# Proteins of the Venetin-1 preparation from coelomic fluid of the earthworm Dendrobaena veneta [1-298 of 597]

Venetin-1 is a protein–polysaccharide complex made from earthworm coelomic fluid. The fluid is released by mild electrical stimulation, freed of coelomocytes by centrifugation and filtration, heated to 70 °C, dialysed and freeze-dried, and the product has reported anticancer, antifungal and immunostimulatory activity. Here its proteins were separated by size by gel fractionation and then identified by tandem mass spectrometry. Peptides were matched to a database of annelid sequences supplemented with human and chicken lysozyme.

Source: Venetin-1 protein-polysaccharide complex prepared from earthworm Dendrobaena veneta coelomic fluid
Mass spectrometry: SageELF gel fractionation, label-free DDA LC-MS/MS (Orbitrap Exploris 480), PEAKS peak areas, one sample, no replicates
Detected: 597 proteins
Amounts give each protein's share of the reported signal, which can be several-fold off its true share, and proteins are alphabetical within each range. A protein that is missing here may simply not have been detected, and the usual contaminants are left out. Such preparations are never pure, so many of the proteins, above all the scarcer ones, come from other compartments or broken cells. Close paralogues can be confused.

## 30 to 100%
O18425, Lysenin-related protein 2: known location: secreted and target cell membrane

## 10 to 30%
A0A088BZ83, SCBP2-like protein
O18423, Lysenin

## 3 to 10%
P83830, Chymotrypsin inhibitor

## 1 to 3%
A0A2D1PJH7, Lysenin-like protein

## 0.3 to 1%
20210015, Cathepsin L from Helobdella robusta
A0A2I7YV68, Superoxide dismutase from Eisenia fetida
A0A410RGS5, Erythrocruorin from Bimastos eiseni
A8UFP2, Ubiquitin-ribosomal protein eL40 fusion protein from Arenicola marina
AM, Gelsolin-like protein 1 from Lumbricus terrestris
B0B068, Ubiquitin from Riftia pachyptila
B9TY04, Superoxide dismutase from Lumbricus rubellus
CAPTEDRAFT_162204, Ubiquitin-like domain-containing protein from Capitella teleta
D0EP16, Pi-class glutathione S-transferase from Eisenia fetida
DGYR_LOCUS8975, Fructose-bisphosphate aldolase from Dimorphilus gyrociliatus
E9KJS4, Ubiquitin from Tubifex tubifex
E9NPR7, glutathione transferase from Eisenia fetida
F1AGC6, Superoxide dismutase from Tubifex tubifex
G3LY18, Superoxide dismutase from Eisenia fetida
H9MEL4, Glutathione-S-transferase from Eisenia fetida
NP493_77g03066, Cathepsin L from Ridgeia piscesae
O18424, Lysenin-related protein 1 from Eisenia fetida
P84589, Ubiquitin from Lumbricus terrestris
Q3LX99, Lysenin-related protein 3 from Eisenia fetida
ub, Ubiquitin from Sabellaria alveolata
ub, Ubiquitin from Hediste diversicolor

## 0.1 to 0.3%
20194931, ethanolamine-phosphate cytidylyltransferase from Helobdella robusta
20195545, fructose-bisphosphatase from Helobdella robusta
20196529, Ubiquitin-like domain-containing protein from Helobdella robusta
20197788, Histidine kinase/HSP90-like ATPase domain-containing protein from Helobdella robusta
20209958, Tr-type G domain-containing protein from Helobdella robusta
20210546, 14-3-3 domain-containing protein from Helobdella robusta
20210875, Transglutaminase-like domain-containing protein from Helobdella robusta
A0A088BZM2, Neurocalcin-like protein from Eisenia fetida
A0A410RFC9, Hemoglobin linker chain from Bimastos eiseni
A0A410RH35, Erythrocruorin from Bimastos eiseni
A0A410RHS2, Extracellular globin from Propappus volki
B0B070, Ubiquitin from Alvinella caudata
B7SHS5, Coactosin-like protein from Eisenia fetida
CAPTEDRAFT_50757, Ubiquitin-like domain-containing protein from Capitella teleta
E9NPR6, Heat shock protein 70 from Eisenia fetida
evcp-1, vesicle-fusing ATPase from Eisenia fetida
G3M459, Catalase from Eisenia fetida
hsp90, Heat shock protein 90 from Sipunculus nudus
I1VH49, Iron regulatory protein from Eisenia andrei
O01357, Aminopeptidase from Lumbricus rubellus
P13579, Extracellular globin-4 from Lumbricus terrestris
Q0Q596, Peptidyl-prolyl cis-trans isomerase from Eisenia fetida
Q2I6A4, Superoxide dismutase from Eisenia fetida

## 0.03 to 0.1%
20194804, phosphoenolpyruvate carboxykinase (GTP) [T1EE02] from Helobdella robusta
20195224, Annexin [T1EF72] from Helobdella robusta
20197381, 14-3-3 domain-containing protein [T1ELD1] from Helobdella robusta
20197707, FERM domain-containing protein [T1EMA7] from Helobdella robusta
20204630, Glyceraldehyde-3-phosphate dehydrogenase [T1F731] from Helobdella robusta
20206218, Protein SET [T1FBL9] from Helobdella robusta
20207200, Uncharacterized protein [T1FEF1] from Helobdella robusta
20207543, Alpha-2-macroglobulin bait region domain-containing protein [T1FFE4] from Helobdella robusta
20210052, FERM domain-containing protein [T1FMK3] from Helobdella robusta
20210060, UBC core domain-containing protein [T1FML1] from Helobdella robusta
20210552, Calponin-homology (CH) domain-containing protein [T1FP05] from Helobdella robusta
20210624, Uncharacterized protein [T1FP77] from Helobdella robusta
20210639, Vinculin [T1FP92] from Helobdella robusta
20214795, Calponin-homology (CH) domain-containing protein [T1G147] from Helobdella robusta
20215748, Rab GDP dissociation inhibitor [T1G3V0] from Helobdella robusta
20216430, Gelsolin-like domain-containing protein [T1G5T3] from Helobdella robusta
20216806, HMG box domain-containing protein [T1G6V9] from Helobdella robusta
20217832, vesicle-fusing ATPase [T1G9T6] from Helobdella robusta
A0A1S6Q5P4, Actin from Aeolosoma viride
A0A286Q4Y0, Glyceraldehyde-3-phosphate dehydrogenase from Enchytraeus albidus
A0A2I7YV07, glutathione transferase from Eisenia fetida
A0A2I7YV73, Actin from Eisenia fetida
A0A2I7YV74, Heat Shock Protein 70KDa cognate 4 from Eisenia fetida
A0A410RGW2, Extracellular globin from Axiothella rubrocincta
A0A410RH77, Erythrocruorin from Bimastos eiseni
A0A678SD82, Actin-modulating protein EWAM-P4 from Lumbricus terrestris
A0A8A2HCV5, HSP83 from Whitmania pigra
ACT2, Actin-2 [P92176] from Lumbricus terrestris
arp, Actin-related protein 2/3 complex subunit 4 [O46159] from Lumbricus rubellus
B9TY07, Translationally-controlled tumor protein from Lumbricus terrestris
CAPTEDRAFT_152326, 14-3-3 domain-containing protein [R7UMQ5] from Capitella teleta
CAPTEDRAFT_173171, Uncharacterized protein [R7TW49] from Capitella teleta
D1MJA8, TCTP from Eisenia fetida
DGYR_LOCUS10325, Thioredoxin domain-containing protein [A0A7I8W1T5] from Dimorphilus gyrociliatus
DGYR_LOCUS4609, Rab GDP dissociation inhibitor [A0A7I8VI77] from Dimorphilus gyrociliatus
DGYR_LOCUS4885, DgyrCDS5155 [A0A7I8VIZ5] from Dimorphilus gyrociliatus
F1DB71, Ribosomal protein rps27 from Glycera tridactyla
LSH36_106g04010, thioredoxin-dependent peroxiredoxin [A0AAD9NB18] from Paralvinella palmiformis
LSH36_159g01008, Thioredoxin domain-containing protein [A0AAD9N889] from Paralvinella palmiformis
LSH36_1g18074, Histidine kinase/HSP90-like ATPase domain-containing protein [A0AAD9KGD6] from Paralvinella palmiformis
LSH36_206g00022, Fructose-bisphosphate aldolase [A0AAD9N4S1] from Paralvinella palmiformis
LSH36_236g03015, Major vault protein [A0AAD9N606] from Paralvinella palmiformis
LSH36_29g08016, Cytosol aminopeptidase domain-containing protein [A0AAD9NES7] from Paralvinella palmiformis
LSH36_30g01021, Calponin-homology (CH) domain-containing protein [A0AAD9K9R3] from Paralvinella palmiformis
LSH36_415g02033, Transglutaminase-like domain-containing protein [A0AAD9MY98] from Paralvinella palmiformis
LSH36_51g04005, Aminopeptidase [A0AAD9K6L0] from Paralvinella palmiformis
MnSOD, Superoxide dismutase [A0A166AJ53] from Eisenia andrei
NP493_193g03022, Uncharacterized protein [A0AAD9P238] from Ridgeia piscesae
NP493_218g03060, 14-3-3 domain-containing protein [A0AAD9P0V7] from Ridgeia piscesae
NP493_253g01008, Mitogen-activated protein kinase [A0AAD9NYH8] from Ridgeia piscesae
NP493_382g02016, Echinoderm microtubule-associated protein-like 2 [A0AAD9L3H4] from Ridgeia piscesae
NP493_532g01033, Tr-type G domain-containing protein [A0AAD9KWP5] from Ridgeia piscesae
OFUS_LOCUS11994, Vinculin [A0A8S4NW15] from Owenia fusiformis
OFUS_LOCUS2341, EF-hand domain-containing protein [A0A8S4N3B1] from Owenia fusiformis
P02218, Extracellular globin-2 from Lumbricus terrestris
Prdx6, Peroxiredoxin 6 [Q1AN22] from Arenicola marina
TCTP, Translationally-controlled tumor protein homolog [O18477] from Lumbricus rubellus

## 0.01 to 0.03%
20194475, Alanine--tRNA ligase [T1ED23] from Helobdella robusta
20194584, Major vault protein [T1EDD2] from Helobdella robusta
20194644, Endoplasmic reticulum chaperone BIP [T1EDJ2] from Helobdella robusta
20195404, 26S proteasome non-ATPase regulatory subunit 2 [T1EFQ2] from Helobdella robusta
20195586, L-lactate dehydrogenase [T1EG84] from Helobdella robusta
20197545, SH3 domain-containing protein [T1ELU5] from Helobdella robusta
20197589, Uncharacterized protein [T1ELY9] from Helobdella robusta
20197643, Actin-interacting protein 1 [T1EM43] from Helobdella robusta
20197727, Phosphoglycerate mutase [T1EMC7] from Helobdella robusta
20197771, HMG box domain-containing protein [T1EMH1] from Helobdella robusta
20199139, SH3 domain-containing protein [T1ERD9] from Helobdella robusta
20200180, Uncharacterized protein [T1EUD0] from Helobdella robusta
20204464, Actin-related protein 2/3 complex subunit 4 [T1F6L5] from Helobdella robusta
20205283, Aminopeptidase [T1F8Y4] from Helobdella robusta
20206032, Calpain catalytic domain-containing protein [T1FB33] from Helobdella robusta
20208221, Ubiquitin-like domain-containing protein [T1FHC2] from Helobdella robusta
20209909, UBC core domain-containing protein [T1FM60] from Helobdella robusta
20210062, Proteasome subunit alpha type [T1FML3] from Helobdella robusta
20210101, BRO1 domain-containing protein [T1FMQ2] from Helobdella robusta
20210258, GTP-binding nuclear protein [T1FN60] from Helobdella robusta
20210308, Fascin domain-containing protein [T1FNB1] from Helobdella robusta
20210482, Transaldolase [T1FNT5] from Helobdella robusta
20210594, Calponin-homology (CH) domain-containing protein [T1FP47] from Helobdella robusta
20211569, Uncharacterized protein [T1FRX2] from Helobdella robusta
20211655, EF-hand domain-containing protein [T1FS58] from Helobdella robusta
20212692, 40S ribosomal protein S8 [T1FV46] from Helobdella robusta
20213551, glutamine--tRNA ligase [T1FXK3] from Helobdella robusta
20213598, ADP-ribosylation factor [T1FXQ0] from Helobdella robusta
20213661, 14-3-3 domain-containing protein [T1FXW3] from Helobdella robusta
20214280, Uncharacterized protein [T1FZN2] from Helobdella robusta
20214858, Glucose-6-phosphate 1-dehydrogenase [T1G1B0] from Helobdella robusta
20216969, Superoxide dismutase [T1G7C2] from Helobdella robusta
20217660, Uncharacterized protein [T1G9B3] from Helobdella robusta
20217724, HELP domain-containing protein [T1G9H7] from Helobdella robusta
A0A088BZ09, Arginase from Eisenia fetida
A0A0A0QXK5, Small ribosomal subunit protein uS15 from Phragmatopoma lapidosa
A0A1B1LTY7, Ribosomal protein S13 from Aporrectodea caliginosa
A0A2I7YV11, 60S ribosomal protein L13 from Eisenia fetida
A1YB06, Calreticulin from Eisenia andrei
A8UEK6, Small ribosomal subunit protein uS15 from Arenicola marina
AHCY, Adenosylhomocysteinase [A0AAD9UJU3] from Ridgeia piscesae
Arp2/3p16, Actin-related protein 2/3 complex subunit 5 [Q9GRJ2] from Lumbricus rubellus
C9E3A2, Large ribosomal subunit protein uL11 from Phragmatopoma lapidosa
CAPTEDRAFT_151285, Actin-related protein 2/3 complex subunit 4 [R7UGT8] from Capitella teleta
CAPTEDRAFT_153839, Peptidyl-prolyl cis-trans isomerase E [R7UMG2] from Capitella teleta
CAPTEDRAFT_154247, Gelsolin-like domain-containing protein [R7U815] from Capitella teleta
CAPTEDRAFT_154388, Ubiquitin-like domain-containing protein [R7UUF6] from Capitella teleta
CAPTEDRAFT_158666, Annexin [R7U294] from Capitella teleta
CAPTEDRAFT_158885, Fascin [R7VE03] from Capitella teleta
CAPTEDRAFT_159224, Heat shock protein 70 [R7THL5] from Capitella teleta
CAPTEDRAFT_159705, LIM zinc-binding domain-containing protein [R7VBM3] from Capitella teleta
CAPTEDRAFT_161400, vesicle-fusing ATPase [R7TPA8] from Capitella teleta
CAPTEDRAFT_162959, Ubiquitin-activating enzyme E1 C-terminal domain-containing protein [R7V5I4] from Capitella teleta
CAPTEDRAFT_164235, Transglutaminase-like domain-containing protein [R7UUN1] from Capitella teleta
CAPTEDRAFT_171884, U2A'/phosphoprotein 32 family A C-terminal domain-containing protein [R7UII7] from Capitella teleta
CAPTEDRAFT_181658, Ubiquitin carboxyl-terminal hydrolase [R7TIR0] from Capitella teleta
CAPTEDRAFT_204377, Actin, cytoplasmic [R7U3X6] from Capitella teleta
CAPTEDRAFT_206067, Uncharacterized protein [R7URP3] from Capitella teleta
CAPTEDRAFT_20712, Vacuolar protein sorting-associated protein 29 [R7TLM3] from Capitella teleta
CAPTEDRAFT_21487, Aspartate aminotransferase [R7TE83] from Capitella teleta
CAPTEDRAFT_21725, Nucleoside diphosphate kinase [R7TH15] from Capitella teleta
CAPTEDRAFT_220433, Fructose-bisphosphate aldolase [R7VBN9] from Capitella teleta
CAPTEDRAFT_224089, Ubiquitin-activating enzyme E1 C-terminal domain-containing protein [R7U3Z5] from Capitella teleta
cdc42a, CDC42 small GTPase [D0EVX9] from Helobdella sp. DHK-2009
DGYR_LOCUS1021, thioredoxin-dependent peroxiredoxin [A0A7I8V874] from Dimorphilus gyrociliatus
DGYR_LOCUS12525, Proteasome subunit beta [A0A7I8WAE8] from Dimorphilus gyrociliatus
DGYR_LOCUS12664, Proteasome subunit alpha type [A0A7I8WAW3] from Dimorphilus gyrociliatus
DGYR_LOCUS12980, Small ribosomal subunit protein uS15 [A0A7I8WBY6] from Dimorphilus gyrociliatus
DGYR_LOCUS2226, Proteasome subunit alpha type [A0A7I8VC30] from Dimorphilus gyrociliatus
DGYR_LOCUS3526, Cathepsin B-like cysteine proteinase [A0A7I8VH14] from Dimorphilus gyrociliatus
Ej-GAPDH, Glyceraldehyde-3-phosphate dehydrogenase [A0AAT9FG52] from Enchytraeus japonensis
LSH36_141g09036, BRO1 domain-containing protein [A0AAD9JXM9] from Paralvinella palmiformis
LSH36_180g01050, fructose-bisphosphatase [A0AAD9JSR4] from Paralvinella palmiformis
LSH36_18g05069, E1 ubiquitin-activating enzyme [A0AAD9KBJ7] from Paralvinella palmiformis
LSH36_196g04056, phosphoglucomutase (alpha-D-glucose-1,6-bisphosphate-dependent) [A0AAD9N6E3] from Paralvinella palmiformis
LSH36_275g03034, Small ribosomal subunit protein uS15 [A0AAD9N2C3] from Paralvinella palmiformis
LSH36_308g04001, Vinculin [A0AAD9JI43] from Paralvinella palmiformis
LSH36_310g00062, EF-hand domain-containing protein [A0AAD9JH27] from Paralvinella palmiformis
LSH36_359g02019, EF-hand domain-containing protein [A0AAD9N1G8] from Paralvinella palmiformis
LSH36_42g08028, Proteasome subunit alpha type [A0AAD9K728] from Paralvinella palmiformis
LSH36_62g02019, U2A'/phosphoprotein 32 family A C-terminal domain-containing protein [A0AAD9K5I9] from Paralvinella palmiformis
LSH36_734g02086, Triosephosphate isomerase [A0AAD9J1U1] from Paralvinella palmiformis
LSH36_77g04004, UBC core domain-containing protein [A0AAD9K292] from Paralvinella palmiformis
LSH36_77g06026, Enolase [A0AAD9NB54] from Paralvinella palmiformis
LSH36_788g03001, Aspartate aminotransferase [A0AAD9J1U0] from Paralvinella palmiformis
NP493_1118g00011, S-phase kinase-associated protein 1 [A0AAD9KGT0] from Ridgeia piscesae
NP493_201g02019, Uncharacterized protein [A0AAD9P1D8] from Ridgeia piscesae
NP493_300g03060, Vacuolar protein sorting-associated protein 29 [A0AAD9L5R5] from Ridgeia piscesae
NP493_326g02010, Proteasome subunit alpha type [A0AAD9L4E0] from Ridgeia piscesae
NP493_35g02012, S-(hydroxymethyl)glutathione dehydrogenase [A0AAD9PCQ1] from Ridgeia piscesae
NP493_369g00000, Ras-related C3 botulinum toxin substrate 1 [A0AAD9L3B6] from Ridgeia piscesae
NP493_527g01011, vesicle-fusing ATPase [A0AAD9KWA1] from Ridgeia piscesae
NP493_642g00005, Actin-related protein 2/3 complex subunit 4 [A0AAD9NNE4] from Ridgeia piscesae
NP493_95g08061, E1 ubiquitin-activating enzyme [A0AAD9P834] from Ridgeia piscesae
OFUS_LOCUS12570, Small ribosomal subunit protein uS15 [A0A8J1XWD8] from Owenia fusiformis
OFUS_LOCUS18881, UBC core domain-containing protein [A0A8J1Y654] from Owenia fusiformis
OFUS_LOCUS18926, Uncharacterized protein [A0A8J1UK90] from Owenia fusiformis
OFUS_LOCUS19325, Fascin [A0A8J1XZR5] from Owenia fusiformis
OFUS_LOCUS21997, Nucleotide-diphospho-sugar transferase domain-containing protein [A0A8S4PYC3] from Owenia fusiformis
OFUS_LOCUS3473, Thiopurine S-methyltransferase [A0A8S4N6T6] from Owenia fusiformis
OFUS_LOCUS363, Proteasome subunit alpha type [A0A8J1Y9W8] from Owenia fusiformis
OFUS_LOCUS9509, Actin-related protein 2/3 complex subunit 4 [A0A8S4NNF3] from Owenia fusiformis
Q2I695, TCTp from Eisenia fetida
rac1, Rac small GTPase [D0EVY1] from Helobdella sp. DHK-2009
RPL13, Large ribosomal subunit protein eL13 [O46157] from Lumbricus rubellus
RPS13, Small ribosomal subunit protein uS15 [O77303] from Lumbricus rubellus

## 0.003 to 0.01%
20194917, Small ribosomal subunit protein eS6 [T1EEB5] from Helobdella robusta
20195032, Uncharacterized protein [T1EEN0] from Helobdella robusta
20195226, 40S ribosomal protein S14 [T1EF74] from Helobdella robusta
20197438, Rab GDP dissociation inhibitor [T1ELI8] from Helobdella robusta
20197486, Coatomer subunit gamma [T1ELN6] from Helobdella robusta
20197511, Uncharacterized protein [T1ELR1] from Helobdella robusta
20199131, Ras-related protein Rab-18 [T1ERD1] from Helobdella robusta
20199334, Translation elongation factor EF1B beta/delta subunit guanine nucleotide exchange domain-containing protein [T1ERY4] from Helobdella robusta
20210055, Gelsolin-like domain-containing protein [T1FMK6] from Helobdella robusta
20210231, Large ribosomal subunit protein uL10 [T1FN32] from Helobdella robusta
20210342, Small ribosomal subunit protein eS1 [T1FNE5] from Helobdella robusta
20210363, Small ribosomal subunit protein RACK1 [T1FNG6] from Helobdella robusta
20210426, ADP-ribosylation factor [T1FNM9] from Helobdella robusta
20210540, mitogen-activated protein kinase [T1FNZ3] from Helobdella robusta
20210550, Large ribosomal subunit protein uL15 [T1FP03] from Helobdella robusta
20210579, Arp2/3 complex 34 kDa subunit [T1FP32] from Helobdella robusta
20210588, Heat shock protein 70 [T1FP41] from Helobdella robusta
20211876, TOG domain-containing protein [T1FSS9] from Helobdella robusta
20213193, 40S ribosomal protein S14 [T1FWJ8] from Helobdella robusta
20213430, Small ribosomal subunit protein uS15 [T1FX82] from Helobdella robusta
20213644, BAR domain-containing protein [T1FXU6] from Helobdella robusta
20213749, Uncharacterized protein [T1FY51] from Helobdella robusta
20215157, 14-3-3 domain-containing protein [T1G259] from Helobdella robusta
20216630, F-actin-capping protein subunit beta [T1G6D3] from Helobdella robusta
20217748, Cysteine--tRNA ligase, cytoplasmic [T1G9K2] from Helobdella robusta
A0A0A0QYD7, 40S ribosomal protein from Phragmatopoma lapidosa
A0A222NUS1, Small ribosomal subunit protein RACK1 from Acromegalomma interruptum
A0A2D1PJF7, Ribosomal protein S13 from Eisenia andrei
A0A410RF39, Hemoglobin linker chain from Bimastos eiseni
A0A410RH42, Erythrocruorin from Bimastos eiseni
B8ZZ02, Lumbrokinase-7T2 from Lumbricus rubellus
C7SP17, fructose-bisphosphate aldolase from Oligochaeta sp. MR-2009
CAPTEDRAFT_128856, SKP1 component POZ domain-containing protein [R7UE05] from Capitella teleta
CAPTEDRAFT_149191, Small ribosomal subunit protein uS15 [R7VFB9] from Capitella teleta
CAPTEDRAFT_150577, Aminopeptidase [R7UUZ8] from Capitella teleta
CAPTEDRAFT_154995, Proteasome subunit alpha type [R7TIB8] from Capitella teleta
CAPTEDRAFT_161403, Peptidase M3A/M3B catalytic domain-containing protein [R7TVL6] from Capitella teleta
CAPTEDRAFT_161426, Vacuolar protein sorting-associated protein 35 [R7VGF2] from Capitella teleta
CAPTEDRAFT_162548, Elongin-C [R7UES3] from Capitella teleta
CAPTEDRAFT_171205, Ras-related C3 botulinum toxin substrate 1 [R7V9W6] from Capitella teleta
CAPTEDRAFT_182856, Ketimine reductase mu-crystallin [R7TF64] from Capitella teleta
CAPTEDRAFT_183902, histidine--tRNA ligase [R7T577] from Capitella teleta
CAPTEDRAFT_228439, 40S ribosomal protein S14 [R7UHL3] from Capitella teleta
cdc42b, CDC42 small GTPase [D0EVY0] from Helobdella sp. DHK-2009
DGYR_LOCUS10983, Small ribosomal subunit protein RACK1 [A0A7I8W421] from Dimorphilus gyrociliatus
DGYR_LOCUS8472, DgyrCDS8938 [A0A7I8W0T2] from Dimorphilus gyrociliatus
DGYR_LOCUS9036, Vacuolar protein sorting-associated protein 29 [A0A7I8VXS2] from Dimorphilus gyrociliatus
I3NNU8, p43 from Eisenia andrei
LSH36_10g13045, Small ribosomal subunit protein RACK1 [A0AAD9KD27] from Paralvinella palmiformis
LSH36_142g05017, 40S ribosomal protein S14 [A0AAD9JWH7] from Paralvinella palmiformis
LSH36_149g04060, vesicle-fusing ATPase [A0AAD9N961] from Paralvinella palmiformis
LSH36_1619g00006, ethanolamine-phosphate cytidylyltransferase [A0AAD9IRZ6] from Paralvinella palmiformis
LSH36_194g05085, ethanolamine-phosphate cytidylyltransferase [A0AAD9JQW0] from Paralvinella palmiformis
LSH36_211g02050, Pyruvate kinase [A0AAD9N5T7] from Paralvinella palmiformis
LSH36_223g03004, ethanolamine-phosphate cytidylyltransferase [A0AAD9JMX2] from Paralvinella palmiformis
LSH36_2839g00000, ethanolamine-phosphate cytidylyltransferase [A0AAD9IP56] from Paralvinella palmiformis
LSH36_361g00019, Phosphatase PP2A regulatory subunit A/Splicing factor 3B subunit 1-like HEAT repeat domain-containing protein [A0AAD9JE38] from Paralvinella palmiformis
LSH36_40g03093, 14-3-3 domain-containing protein [A0AAD9NDG9] from Paralvinella palmiformis
LSH36_765g00021, ATP-citrate synthase [A0AAD9MU99] from Paralvinella palmiformis
LSH36_76g05006, Cell division control protein 42 homolog [A0AAD9K3Y4] from Paralvinella palmiformis
LSH36_90g05032, Vacuolar protein sorting-associated protein 29 [A0AAD9K2E0] from Paralvinella palmiformis
Mn-SOD, Superoxide dismutase [D2J0B2] from Phascolosoma esculenta
NP493_144g05000, Small ribosomal subunit protein uS15 [A0AAD9P4P0] from Ridgeia piscesae
NP493_151g01031, Arp2/3 complex 34 kDa subunit [A0AAD9P4M9] from Ridgeia piscesae
NP493_347g02021, Uncharacterized protein [A0AAD9NW92] from Ridgeia piscesae
NP493_372g03000, Dimethylargininase [A0AAD9L2R9] from Ridgeia piscesae
NP493_386g03020, 40S ribosomal protein S14 [A0AAD9L2N3] from Ridgeia piscesae
NP493_42g09060, Ras-related protein Rab-1A [A0AAD9PBY8] from Ridgeia piscesae
NP493_478g01035, EF-hand domain-containing protein [A0AAD9KXT3] from Ridgeia piscesae
NP493_69g01032, Proteasome subunit alpha type [A0AAD9PA51] from Ridgeia piscesae
NP493_89g02046, Small ribosomal subunit protein RACK1 [A0AAD9UHX6] from Ridgeia piscesae
NP493_946g00005, Phosphoglycerate mutase [A0AAD9NJH6] from Ridgeia piscesae
O15991, Lombricine kinase from Eisenia fetida
OFUS_LOCUS10603, Uncharacterized protein [A0A8J1T663] from Owenia fusiformis
OFUS_LOCUS1341, Uncharacterized protein [A0A8J1Y084] from Owenia fusiformis
OFUS_LOCUS19004, Uncharacterized protein [A0A8J1U8N4] from Owenia fusiformis
OFUS_LOCUS19253, alpha-L-fucosidase [A0A8J1U5H0] from Owenia fusiformis
OFUS_LOCUS20080, Small ribosomal subunit protein uS11 [A0A8J1U5R6] from Owenia fusiformis
OFUS_LOCUS20848, Phosphatase PP2A regulatory subunit A/Splicing factor 3B subunit 1-like HEAT repeat domain-containing protein [A0A8J1XTR3] from Owenia fusiformis
OFUS_LOCUS25807, Major vault protein [A0A8S4QDA7] from Owenia fusiformis
OFUS_LOCUS26093, Vacuolar protein sorting-associated protein 29 [A0A8S4Q9G5] from Owenia fusiformis
OFUS_LOCUS326, 6-phosphogluconate dehydrogenase, decarboxylating [A0A8J1UTK2] from Owenia fusiformis
OFUS_LOCUS5505, Vacuolar protein sorting-associated protein 35 [A0A8J1UQN4] from Owenia fusiformis
OFUS_LOCUS9666, glutamine--tRNA ligase [A0A8S4NS91] from Owenia fusiformis
rac2, Rac small GTPase [D0EVY2] from Helobdella sp. DHK-2009
RACK1, Small ribosomal subunit protein RACK1 [D2D3S7] from Platynereis dumerilii

Lysenin and lysenin-related proteins, pore-forming sphingomyelin-binding proteins of earthworm coelomic fluid, lead the list by a wide margin, followed by an SCBP2-like protein and a chymotrypsin inhibitor. Antioxidant enzymes such as superoxide dismutases, glutathione transferases and catalase are prominent. The giant extracellular haemoglobin (erythrocruorin, globins and linker chain) probably reflects blood mixing into the collected fluid, and because names come from related annelid species, individual assignments are by homology. Values are each protein's share of the total signal, not absolute amounts, and come from a single measurement of each fraction.